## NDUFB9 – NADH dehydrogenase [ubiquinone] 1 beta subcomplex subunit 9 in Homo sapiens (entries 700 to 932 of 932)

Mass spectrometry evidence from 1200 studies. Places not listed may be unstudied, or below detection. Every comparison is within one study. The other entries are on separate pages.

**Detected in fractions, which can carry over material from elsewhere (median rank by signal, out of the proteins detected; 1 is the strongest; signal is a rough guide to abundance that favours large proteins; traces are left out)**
  brain white matter, myelin  rank 89 of 4600 (1 study)
  Jurkat cells, SMA-resistant membranes  rank 72 of 1500 (1 study)
  angular gyrus, sarkosyl-insoluble fraction  rank 160 of 7500 (1 study)
  SK-N-AS cells, plasma membrane  rank 160 of 4400 (1 study)
  induced pluripotent stem cells, mitochondria-enriched membranes  rank 140 of 3300 (1 study)
  U2OS cells, mitochondria-enriched membranes  rank 180 of 3900 (1 study)
  U2OS cells, mitochondrial membranes  rank 190 of 3600 (1 study)
  HEK293T cells, mitochondria  rank 210 of 2800 (3 studies, 150 to 240)
  skeletal muscle, mitochondria-enriched fraction  rank 140 of 1100 (1 study)
  brain, extracellular matrix  rank 150 of 1200 (1 study)
  HCT116 cells, mitochondria  rank 190 of 1900 (2 studies, 95 to 290)
  dermal fibroblasts, extracellular matrix  rank 170 of 1400 (1 study)
  retinal pigment epithelium, mitochondria-enriched fraction  rank 290 of 4100 (1 study)
  substantia nigra, synaptosomes  rank 160 of 1100 (1 study)
  P493-6 cells, membranes  rank 290 of 2700 (1 study)
  HEK293F cells, nucleus  rank 420 of 5100 (1 study)
  retina, RIPA buffer extract  rank 390 of 4600 (1 study)
  K562 cells, mitochondria  rank 340 of 3100 (1 study)
  KG-1a cells, SMA-resistant membranes  rank 310 of 2700 (1 study)
  lung fibroblasts, extracellular matrix  rank 190 of 850 (1 study)
  NCI-H358 tumoroids, extracellular matrix extract  rank 320 of 2500 (1 study)
  MCF7 cells, membrane and organelle fraction  rank 290 of 1800 (1 study)
  kidney tubulointerstitium, cellular fraction  rank 310 of 2000 (1 study)
  SH-SY5Y cells, cell surface  rank 340 of 2300 (1 study)
  K562 cells, mitochondria soluble fraction  rank 340 of 2200 (1 study)
  fibroblasts, mitochondria-enriched membranes  rank 420 of 3100 (1 study)
  glomerulus, cellular fraction  rank 390 of 2300 (1 study)
  K562 cells, mitochondria insoluble fraction  rank 430 of 2700 (1 study)
  cerebral cortex, insoluble fraction  rank 320 of 1200 (1 study)
  NLF cells, plasma membrane  rank 630 of 4300 (1 study)
  SK-N-BE(2)-C cells, plasma membrane  rank 680 of 4900 (1 study)
  AMO-1 cells, cell surface  rank 570 of 3400 (1 study)
  skin, amyloid fibril extract  rank 420 of 1900 (1 study)
  HAP1 cells, mitochondria  rank 520 of 2700 (1 study)
  myeloma plasma cells, cell surface  rank 450 of 2000 (1 study)
  pancreatic cancer cell lines, nucleus  rank 540 of 2800 (1 study)
  A549 cells, nucleus  rank 400 of 1500 (1 study)
  NCCIT cells, membranes  rank 620 of 3400 (1 study)
  pancreatic cancer cell lines, cell surface  rank 630 of 3600 (1 study)
  MOLM-13 cells, mitochondria  rank 490 of 2100 (1 study)
  foreskin fibroblasts, cytoplasm  rank 840 of 5900 (1 study)
  umbilical vein endothelial cells, mitochondria  rank 590 of 2900 (1 study)
  cerebral cortex, synaptoneurosomes  rank 840 of 5400 (1 study)
  brain microvessels, microvessels  rank 460 of 1600 (1 study)
  SH-SY5Y cells, mitochondria  rank 630 of 3000 (1 study)
  16HBE14o- cells, microvesicles  rank 720 of 3800 (1 study)
  HCT116 cells, nucleus  rank 770 of 3700 (2 studies, 570 to 960)
  Kelly cells, plasma membrane  rank 740 of 3400 (1 study)
  cerebral cortex, microvessels  rank 1000 of 6100 (1 study)
  trophectoderm stem cells, nanovesicles  rank 600 of 2100 (1 study)
  angular gyrus, Sarkosyl-soluble fraction  rank 850 of 4000 (1 study)
  neuroblastoma xenograft, plasma membrane  rank 870 of 4300 (1 study)
  HEK293 cells, mitochondria  rank 760 of 3100 (6 studies, 54 to 930)
  SK-BR-3 cells, membranes  rank 670 of 2500 (1 study)
  HCT116 cells, membranes  rank 780 of 3100 (2 studies, 560 to 1000)
  HEK293 cells, exported nanoparticle-condensate complexes  rank 730 of 2500 (1 study)
  rhabdomyosarcoma cells, membranes  rank 1000 of 4500 (1 study)
  iPSC-derived motor neurons, synaptosomes  rank 900 of 3300 (1 study)
  RPMI 8226 cells, cell surface  rank 930 of 3400 (1 study)
  foreskin fibroblasts, nucleus  rank 1100 of 4500 (1 study)
  HEK293F cells, microsomes  rank 960 of 3500 (1 study)
  kidney organoids, cellular fraction  rank 1100 of 4100 (1 study)
  NB-EBC1 cells, plasma membrane  rank 1200 of 5000 (1 study)
  engineered vascular tissue, soluble extract  rank 1600 of 8100 (1 study)
  IMR-5 cells, plasma membrane  rank 1300 of 4500 (1 study)
  MDA-MB-231 cells, nucleus  rank 1300 of 4600 (1 study)
  SH-SY5Y cells, plasma membrane  rank 1300 of 4600 (1 study)
  IMR-90 cells, insoluble fraction  rank 2100 of 7300 (1 study)
  glioblastoma cells, mitochondria-associated membranes  rank 2200 of 7500 (1 study)

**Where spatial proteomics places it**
  mitochondrion  U2OS cells, NCI-H1568 cells, NCI-H1975 cells, NCI-H2009 cells, NCI-H727 cells, Flp-In 293 cells, MRC-5 cells, fibroblasts, HFFF2 cells, HEK293 cells, THP-1 cells, iNeurons, iPSC-CMs, A549 cells

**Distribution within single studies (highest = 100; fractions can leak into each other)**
  SK-BR-3 cells 100, LCC2 cells 65, MCF7 cells 57, HCC1569 cells 50, down to HCC70 cells 39
  hepatocytes 100, Kupffer cells 57, liver sinusoidal endothelial cells 27, hepatic stellate cells 23
  HT-29 cells 100, induced pluripotent stem cells 55, RKO cells 43
  HL-60 cells 100, MOLM-13 cells 97, SIG-M5 cells 78, MV4-11 cells 74, down to MM6 cells 29
  KYSE-270 cells 100, TT cells 99, SU.86.86 cells 68, COR-L24 cells 29
  foreskin fibroblasts 100, 2102Ep cells 55, embryonic stem cells 45
  NUGC cells 100, HFE cells 41
  HUVEC 100, iPSC-derived endothelial cells 36, induced pluripotent stem cells 27
  fractions of trophectoderm stem cells: nanovesicles 100, whole 47, extracellular vesicles 14
  HepG2 cells 100, SNU-387 cells 55, HuH-1 cells 54, PLC/PRF/5 cells 49, down to HLF cells 30
  K562 cells 100, A431 cells 51, MCF7 cells 45, BLM cells 39, down to SK-MEL-147 cells 13
  HepG2 cells 100, HuH-1 cells 55, SNU-387 cells 54, PLC/PRF/5 cells 49, down to HLF cells 30
  OVSAHO cells 100, JHOC-5 cells 74, A2780 cells 68, ES-2 cells 58, down to NIH:OVCAR-3 cells 38
  MCF10A cells 100, BT-549 cells 41, MDA-MB-231 cells 13
  fractions of MDA-MB-231 cells: motile vesicles 100, blebbisomes 58, large extracellular vesicles 26

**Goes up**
  6 Gy irradiation (48 h) vs untreated, in PBRM1 knockout cells — human 1BR3-hTERT immortalized fibroblasts — 1.4x (n=2)
  PeS-9 (4 µM, 4 h) vs DMSO vehicle — human 22Rv1 prostate cancer cells — 1.5x (n=3)
  gemcitabine (20 nM, 24 h) vs untreated — human A375 melanoma cells — 2.3x (n=3)
  RTCB knockout vs non-targeting control, both pre-treated with interferon alpha — human A549 lung adenocarcinoma cells pre-treated with interferon alpha — 1.5x (n=4)
  Alzheimer's disease vs age-matched controls — angular gyrus of human brain, sarkosyl-insoluble fraction — 1.9x (n=44)
  24 h after induction vs uninduced, both DMSO vehicle — chromatin fraction of human BLaER1 cells — 2.4x (n=3)
  adipogenic differentiation (14 days) vs undifferentiated — human bone marrow-derived mesenchymal stromal cells expanded in culture — 2.4x (n=5)
  cortical organoids (BrainPhys medium) vs undifferentiated iPSCs — 10-week cortical organoids differentiated from human induced pluripotent stem cells vs human induced pluripotent stem cells (UCLiOO017-A-1 line) — 2.3x (n=3)
  conversion into adipocyte-like cells vs non-converted fibroblasts — normal human dermal fibroblasts cultured in vitro — 1.9x (n=6)
  rosiglitazone vs solvent control — adipocytes differentiated in culture from stromal vascular fraction cells of human subcutaneous adipose tissue — 2.2x (n=7)
  embryoid bodies vs iPSCs — embryoid bodies differentiated from human hi12 iPSCs vs human hi12 induced pluripotent stem cells — 1.4x (n=3)
  Barrett's esophagus vs normal esophagus — esophageal biopsies from humans — 2.5x (n=5)
  HSV-1 infection 72 h vs 0 h — human gingival fibroblasts cultured in vitro — 1.5x (n=3)
  YRDC knockdown vs control knockdown, both in high threonine medium — human GSC456 glioblastoma stem cells — 1.5x (n=4)
  alternative oxidase expression vs none, in COX4I1/COX4I2 knockout cells — human HEK293 cells — 6.1x (n=3, technical repeats)
  alternative oxidase expression vs none, in COX6B1 knockout cells — human HEK293 cells — 7.5x (n=3, technical repeats)
  AOX expression in COX6B1 knockout vs COX6B1 knockout — human HEK293 cells — 3.3x (n=3)
  MG132 vs DMSO in cysteine-free medium — human HEK293T cells — 2.2x (n=4)
  10 µM tebufenpyrad vs DMSO control, 24 h — differentiated human HepaRG liver cells — 1.5x (n=3)
  high-dose deoxynivalenol vs DMSO vehicle — differentiated human HepaRG hepatocyte-like cells — 1.6x (n=4)
  RSL3 vs vehicle (DMSO) — human HT-1080 fibrosarcoma cells — 1.4x (n=3)
  PSTK knockout vs wild type, both treated with BSO — human HT-1080 cells — 2.1x (n=5)
  BSO vs untreated, in PSTK knockout cells — human HT-1080 cells — 2x (n=5)
  replicative senescent vs proliferative — NP-40-insoluble fraction of human IMR90 lung fibroblasts — 1.7x (n=4)
  replicative senescent vs proliferative, both ATP-supplemented — NP-40-insoluble fraction of human IMR90 lung fibroblasts — 2x (n=4)
  day 6 vs day 0 of neuronal differentiation — H9 human embryonic stem cells differentiating into induced neurons by NGN2 induction — 1.4x (n=2)
  day 8 vs day 0 of neuronal differentiation — H9 human embryonic stem cells differentiating into induced neurons by NGN2 induction — 1.6x (n=2)
  day 10 vs day 0 of neuronal differentiation — H9 human embryonic stem cells differentiating into induced neurons by NGN2 induction — 1.8x (n=2)
  day 12 vs day 0 of neuronal differentiation — H9 human embryonic stem cells differentiating into induced neurons by NGN2 induction — 2x (n=2)
  9 days of differentiation vs undifferentiated iPSCs — human iPSC-derived NGN2-induced glial-free excitatory neurons (igNeurons) differentiated from iPSCs — 1.9x (n=3)
  day 40 neurons vs undifferentiated iPSCs — human iPSC-derived NGN2-induced glial-free excitatory neurons (igNeurons) differentiated from iPSCs — 3.9x (n=3)
  day 7 of neuronal induction vs undifferentiated iPSCs — human iPSC-derived cells carrying doxycycline-inducible NGN2, cultured feeder-free — 1.8x (n=3)
  day 14 of neuronal induction vs undifferentiated iPSCs — human iPSC-derived cells carrying doxycycline-inducible NGN2, cultured feeder-free — 2.3x (n=3)
  day 60 vs day 5 of maturation, wild type — human iPSC-derived cardiomyocytes — 5x (n=3)
  day 5 vs day 3 of doxycycline-induced NGN3 differentiation — human NGN3-inducible iPSC-derived neurons (NGN3m line) differentiated in culture — 1.5x (n=3)
  day 13 of differentiation vs day 0 iPSCs — human Ff-I01 iPSCs differentiated into hepatocyte-like cells in 2D culture — 1.8x (n=3)
  day 17 of differentiation vs day 0 iPSCs — human Ff-I01 iPSCs differentiated into hepatocyte-like cells in 2D culture — 2.8x (n=2)
  day 21 of differentiation vs day 0 iPSCs — human Ff-I01 iPSCs differentiated into hepatocyte-like cells in 2D culture — 2.1x (n=3)
  apical-out suspension culture vs Matrigel culture, both in differentiation medium for 6 days — human jejunal enteroids derived from adult stem cells — 1.6x (n=4)
  erdafitinib-resistant vs parental — human JMSU1 bladder cancer cells — 1.5x (n=3)
  PMA vs untreated, in SNORD127-inactivated cells — human K562 cells with SNORD127 gene inactivated — 1.9x (n=3)
  PMA vs untreated, in SNORD98-inactivated cells — human K562 cells with SNORD98 gene inactivated — 1.9x (n=4)
  differentiation day 3 (72 h) vs proliferating myoblasts (day -1) — immortalized human KM155C25 skeletal muscle satellite cells — 1.3x (n=3)
  differentiation day 4 (96 h) vs proliferating myoblasts (day -1) — immortalized human KM155C25 skeletal muscle satellite cells — 1.4x (n=3)
  cisplatin-resistant vs cisplatin-sensitive — human MDA-MB-231 triple-negative breast cancer cells — 1.7x (n=3)
  palbociclib (7 days) vs DMSO, in serum-containing medium — human MDA-MB-231 breast cancer cells — 1.5x (n=2)
  palbociclib (7 days) vs DMSO, serum-free medium for the last 24 h — human MDA-MB-231 breast cancer cells — 1.4x (n=3)
  JPH203 vs untreated — human MIA PaCa-2 pancreatic cancer cells — 1.5x (n=3)
  CAF-induced MDSC vs immature dendritic cells — monocyte-derived myeloid cells from healthy human blood donors — 1.7x (n=3)
  day 21 neural stem cells vs day 0 iPSCs — 3D neural stem cell spheroids derived from human SBAD2 iPSCs by neural induction vs human SBAD2 induced pluripotent stem cells — 1.6x (n=5)
  day 59 duct-like organoids vs day 13 pancreatic progenitors — pancreatic cells differentiated in vitro from human embryonic stem cell line HUES8 — 2x (n=3)
  retinoic acid in 10% FBS for 6 days vs undifferentiated — human SH-SY5Y neuroblastoma cells — 2x (n=3)
  long-term endurance training vs untrained, in men — vastus lateralis skeletal muscle of adult men — 1.3x (n=9)
  long-term endurance training vs untrained, in women — vastus lateralis skeletal muscle of adult women — 1.4x (n=8)
  FB23-2 (8 µM, 24 h) vs DMSO — patient-derived SU-DIPGXIII diffuse midline glioma cells — 2.3x (n=3)
  SW620 vs SW480 cells — human SW620 colorectal adenocarcinoma cells vs human SW480 colorectal adenocarcinoma cells — 1.4x (n=3)
  day 60 vs day 40 — intact dorsal forebrain-enriched telencephalic organoids grown from human H9 embryonic stem cells — 1.4x (n=3)
  Semliki Forest virus infection vs mock — human THP-1 cells — 1.5x (n=4)
  PMA-differentiated M0 macrophages vs undifferentiated THP-1 monocytes — PMA-differentiated human THP-1 macrophages vs human THP-1 cells — 1.8x (n=3)

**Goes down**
  adrenocortical tumour vs normal adrenal tissue — adrenal gland tissue from children — 1.6x (n=32)
  TGS1 knockdown vs control shRNA — human acute myeloid leukaemia cells — 1.5x (n=3)
  Crohn's disease affected area vs control — ascending colon biopsies from pediatric patients — 2x (n=32)
  ulcerative colitis affected area vs control — ascending colon biopsies from pediatric patients — 1.8x (n=30)
  EBV infection (2 days) vs uninfected — primary B cells isolated from human peripheral blood and cultured — 1.3x (n=3)
  MitoQ vs untreated — human BE(2)-C MYCN-amplified neuroblastoma cells — 1.6x (n=3)
  paraquat (100 µM, 24 h) vs untreated — primary human brain microvascular endothelial cells — 2.4x (n=3)
  BT-549 triple-negative breast cancer cells vs non-tumorigenic MCF-10A cells — human BT-549 breast cancer cells vs human MCF-10A breast epithelial cells — 2.4x (n=9)
  SARS-CoV-2 infection (24 h) vs mock — human Calu-3 cells — 1.5x (n=3)
  IMT1 (48 h) vs untreated — cultured human cancer cells — 1.7x (n=5)
  IMT1 (96 h) vs untreated — cultured human cancer cells — 2.9x (n=5)
  day 43 vs day 0 of differentiation — human cerebral organoids derived from stem cells — 1.3x (n=4)
  colon tumour vs non-tumour mucosa — extracellular vesicles isolated from the interstitium of human colon tissue — 2.3x (n=10)
  primary colorectal cancer tumour vs normal colon tissue — formalin-fixed paraffin-embedded tissue from colorectal cancer patients — 1.6x (n=16)
  colorectal adenocarcinoma vs matched benign colonic mucosa — colorectal adenocarcinoma tissue of colorectal cancer patients vs colonic mucosa of colorectal cancer patients — 1.7x (n=15)
  GC7 vs untreated — human DU145 prostate cancer cells — 1.9x (n=3)
  Q-VD-OPh vs DMSO vehicle — normal human epidermal keratinocytes cultured from neonatal foreskin — 1.5x (n=3)
  USP18 knockout vs wild type, both treated with IFN — human HAP1 cells — 2x (n=3)
  Barth syndrome vs non-failing donors — left ventricular heart tissue of humans — 3.8x (n=13)
  MRPS27 knockout vs wild type — human HEK293 cells — quantified only in wild-type (n=4)
  MRPS31 knockout vs wild type — human HEK293 cells — quantified only in wild-type (n=4)
  GTPBP8 knockout vs wild type — mitochondria isolated from human HEK293 cells — 14x (n=3)
  COX6B1 knockout vs wild type — human HEK293 cells — 5.5x (n=3)
  ATP5F1B knockout vs wild type — human HEK293 cells — 7x (n=3)
  SDHA knockout vs control — human HEK293 cells — 3.5x (n=3)
  CRISTA (SMIM26) knockout vs scramble control — mitochondria isolated from human HEK293T cells — 2x (n=4)
  DMAC1 knockout vs wild type — human HEK293T cells — quantified only in wild type (n=3)
  FOXRED1 knockout vs wild type — human HEK293T cells — 1.7x (n=3)
  NDUFA8 knockout vs wild type — human HEK293T cells — 2.3x (n=3)
  NDUFAF1 knockout vs wild type — human HEK293T cells — 2.1x (n=3); this study has 5 more such comparisons
  HNF4A DNA-binding domain deletion vs wild type, at day 9 — hepatic progenitor cells (day 9 of differentiation) derived from human embryonic stem cells — 1.7x (n=4)
  HNF4A DNA-binding domain deletion vs wild type, at day 16 — immature hepatocytes (day 16 of differentiation) derived from human embryonic stem cells — 2.5x (n=4)
  penta ER-phagy receptor knockout vs wild type — human H9 embryonic stem cell-derived induced neurons at day 20 of differentiation — 1.3x (n=4)
  iPSC 201B7 vs parental dermal fibroblasts — human induced pluripotent stem cells 201B7 vs human dermal fibroblasts HDF1388 in culture — 1.9x (n=3)
  chromophobe renal cell carcinoma tumour vs adjacent healthy kidney tissue — adjacent non-tumour kidney tissue from patients with chromophobe renal cell carcinoma — 4.4x (n=10)
  day 34 vs day 22 of differentiation — kidney organoids differentiated from human induced pluripotent stem cells — 1.5x (n=3)
  hepatocellular carcinoma tumor vs adjacent non-tumor tissue — liver tissue from patients with hepatocellular carcinoma — 2.7x (n=124)
  CL1-5 cell line vs CL1-0 cell line — membrane proteins from human lung adenocarcinoma cell lines — 2x (n=3)
  TR-57 (150 nM, 48 h) vs DMSO vehicle — human MDA-MB-231 triple-negative breast cancer cells — 3.4x (n=11)
  MDA-MB-231 triple-negative breast cancer cells vs non-tumorigenic MCF-10A cells — human MDA-MB-231 breast cancer cells vs human MCF-10A breast epithelial cells — 7.7x (n=9)
  E14 (1 µM, 18 h) vs DMSO — human MM.1S multiple myeloma cells — 2.7x (n=4)
  COX4I1 sgRNA vs control sgRNA — mitochondria isolated from human MOLM-13 Cas9-expressing leukemia cells — 1.3x (n=3)
  acinar cell carcinoma vs normal — formalin-fixed paraffin-embedded pancreas tissue from people — 1.7x (n=9)
  pancreatoblastoma vs normal — formalin-fixed paraffin-embedded pancreas tissue from people — 1.7x (n=9)
  pancreatic ductal adenocarcinoma vs normal — formalin-fixed paraffin-embedded pancreas tissue from people — 1.9x (n=9)
  48 h after enzymatic dissociation vs undissociated monolayer — human induced pluripotent stem cell-derived retinal pigment epithelium monolayers — 1.4x (n=3)
  HFrEF with right ventricular dysfunction vs non-failing donor hearts — right ventricular myocardium of human hearts — 1.6x (n=10)
  differentiation for 10 days vs undifferentiated, wild type — human SH-SY5Y neuroblastoma cells — 1.8x (n=3)
  early-onset Alzheimer's disease vs age-matched cognitively unimpaired younger controls — post-mortem middle temporal lobe grey matter from human donors — 1.5x (n=11)
  temozolomide for 21 days vs untreated — human U251 glioblastoma cells under continuous temozolomide treatment — 1.8x (n=5)

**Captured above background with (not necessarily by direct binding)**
  COX4-Flag pull-down vs COA7 knockout control — anti-FLAG pull-downs from human cultured cells — 15x (n=3)
  TMEM126A-Flag pull-down vs wild-type control, digitonin — anti-FLAG pull-downs from human cultured cells — quantified only in TMEM126A-Flag Dig (n=3)
  NDUFA9 pull-down vs mitochondrial-targeted control, empty vector, DMSO — streptavidin pull-downs of mitochondrial fractions from human cultured cells expressing TurboID (BF) fusions — 4.8x (n=3)
  HA lysosome IP vs FLAG control IP, both DMSO-treated — lysosome immunoprecipitates (LysoIP, HA-tagged) from patient-derived glioblastoma stem-like cells vs FLAG-tag control immunoprecipitates from patient-derived glioblastoma stem-like cells — 2.5x (n=4)
  FLAG-SFXN4 pull-down vs control pull-down — anti-FLAG pull-downs from human HEK293 cells — 9.1x (n=3)
  MTS-APEX2 labelling pull-down vs negative control — streptavidin pull-downs of biotin-labelled proteins from human HEK293 cells expressing mitochondrial matrix-targeted APEX2 — quantified only in MTS-APEX2 (n=3)
  anti-SSBP1 antibody vs control IgG — antibody-guided proximity-labeling pull-downs from human HEK293T cells — quantified only in SSBP1 antibody (n=3)
  anti-TOMM20 antibody vs control IgG — antibody-guided proximity-labeling pull-downs from human HEK293T cells — 12x (n=3)
  NDUFAB1-FLAG pull-down vs wild-type control pull-down — anti-FLAG pull-downs from human HEK293T cells — 4.3x (n=3)
  GPER1-APEX2 proximity labelling vs APEX2-NES control — streptavidin pull-downs of biotinylated proteins from human HEK293T cells transiently expressing APEX2 fusion proteins — 2.5x (n=3)
  GPER1-APEX2 with estradiol vs APEX2-NES control — streptavidin pull-downs of biotinylated proteins from human HEK293T cells transiently expressing APEX2 fusion proteins — 2.5x (n=3)
  AFG3L2-His pull-down vs cells without His-tagged bait — anti-His pull-downs from human HEK293T Flp-In T-REx cells after DSP cross-linking and digitonin lysis — 9x (n=4)
  AFG3L2 E408Q-His pull-down vs cells without His-tagged bait — anti-His pull-downs from human HEK293T Flp-In T-REx cells after DSP cross-linking and digitonin lysis — 6.4x (n=4)
  Flag-UBL3 pull-down vs Flag empty vector — anti-FLAG pull-downs from human MDA-MB-231 cells — quantified only in Flag-UBL3 (n=3)
  Flag-UBL3 pull-down vs Flag-UBL3 C113/114A mutant pull-down — anti-FLAG pull-downs from human MDA-MB-231 cells — quantified only in Flag-UBL3 (n=3)
  1 µM XO44 probe vs no probe (DMSO only) — XO44 probe pull-downs from human MV4-11 cells — quantified only in Probe only (n=2)

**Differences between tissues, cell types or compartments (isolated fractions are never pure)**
  embryonal carcinoma cells vs foreskin fibroblasts — Homo sapiens — 1.7x lower (n=3)
  primary adipocytes vs stromal vascular fraction — Homo sapiens — 1.7x higher (n=7)
  density fraction 4 (endo-lysosomal-enriched EVs) vs fraction 1 (plasma membrane-enriched EVs) — extracellular vesicles isolated by density gradient from postmortem brain tissue of individuals with Alzheimer's disease — 1.9x higher (n=8)
  density fraction 7 (mitochondria-enriched EVs) vs fraction 4 (endo-lysosomal-enriched EVs) — extracellular vesicles isolated by density gradient from postmortem brain tissue of individuals with Alzheimer's disease — 9.4x higher (n=8)
  density fraction 8 vs fraction 1 — extracellular vesicles isolated by density gradient from postmortem brain tissue of individuals with Alzheimer's disease — 21x higher (n=5)
  membrane/organelle fraction vs cytosol, resting cells — Homo sapiens CD4+ T cells — 3.6x higher (n=3)
  nucleus vs cytoplasm in mock-infected cells — Homo sapiens cultured cells — 2.4x higher (n=4)
  embryonic stem cells vs foreskin fibroblasts — Homo sapiens — 2.2x lower (n=3)
  HCT116 vs HCT15 cells, both with BSA vehicle — Homo sapiens — 1.8x higher (n=6)
  nuclear fraction vs cytoplasmic fraction — Homo sapiens HEK293F cells — 6.7x higher (n=4)
  hepatic stellate cells vs hepatocytes — Homo sapiens — 4.2x lower (n=3)
  HepG2 cells vs PH5CH hepatocytes — Homo sapiens — 2.2x higher (n=3)
  HT-29 cells vs iPSCs — Homo sapiens — 1.8x higher (n=3)
  HUVECs vs iPSCs — Homo sapiens — 3x higher (n=3)
  KURAMOCHI vs OVSAHO cells — Homo sapiens — 2.2x lower (n=6)
  liver sinusoidal endothelial cells vs hepatocytes — Homo sapiens — 3.7x lower (n=3)
  nucleus vs whole cell input — human neural stem cells — 1.8x lower (n=4)
  hSYN1::dTomato+ neurons vs SOX2::EGFP+ progenitors at day 40 — Homo sapiens — 1.5x higher (n=3)
  hSYN1::dTomato+ neurons vs SOX2::EGFP+ progenitors at day 60 — Homo sapiens — 1.5x higher (n=3)
  type II vs type I fibers, before training — Homo sapiens skeletal muscle — 1.5x lower (n=12)
  small membrane-bound remnants vs cell lysate — human SW620 colorectal cancer cells — quantified only in SW620 lysate (n=3)
  extracellular vesicles vs whole cell lysate — Homo sapiens trophectoderm stem cells — 3.2x lower (n=6)
  white matter vs cortex in control brain — laser-microdissected formalin-fixed post-mortem human brain tissue — 2.8x lower (n=3)